## trmB tRNA (guanine-N(7)-)-methyltransferase, Bacillus subtilis

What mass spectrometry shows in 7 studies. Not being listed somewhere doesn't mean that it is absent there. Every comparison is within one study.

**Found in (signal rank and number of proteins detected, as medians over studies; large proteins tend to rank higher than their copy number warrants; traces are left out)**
cultured cells — #710 of 1700 (5 studies, 330 to 1200)
pellicle biofilm — #870 of 2500 (1 study)
spores — #800 of 1800 (1 study)

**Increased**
ymcA deletion vs wild type, 60 min after shift to 54 °C [Bacillus subtilis cultures grown in LB medium at 37 °C]: 2.4x (n=3)

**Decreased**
3% ethanol (60 min) vs untreated [Bacillus subtilis PY79 wild-type cells]: 1.7x (n=3)
3% ethanol (60 min) vs untreated, in stressosome deletion strain [Bacillus subtilis PY79 cells with clean deletion of rsbRA-rsbS and all other stressosome components]: 1.6x (n=3)
3% ethanol (60 min) vs untreated, in rsbRA/rsbS stop-codon strain [Bacillus subtilis PY79 cells with stop codons in rsbRA and rsbS and deletion of other stressosome components]: 1.6x (n=3)
transition phase vs late exponential phase, wild type [Bacillus subtilis 168 cells grown in LB]: 1.7x (n=4)